== Gallus gallus MRPL46, Large ribosomal subunit protein mL46 ==

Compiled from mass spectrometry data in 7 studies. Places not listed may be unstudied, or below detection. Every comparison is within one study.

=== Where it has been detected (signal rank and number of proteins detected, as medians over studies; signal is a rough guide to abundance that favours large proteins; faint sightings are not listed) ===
* liver — #1200 of 5300 (1 study)
* DT40 cells — #1500 of 5100 (2 studies, 890 to 2200)
* chondrogenic micromass culture — #1600 of 5900 (1 study)
* midbrain — #2400 of 5800 (1 study)
* brain — #2900 of 6300 (1 study)

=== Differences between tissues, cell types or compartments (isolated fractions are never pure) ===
* migrasomes (trypsin) vs cell body [Gallus gallus embryo cells]: 2.3× higher (n=2)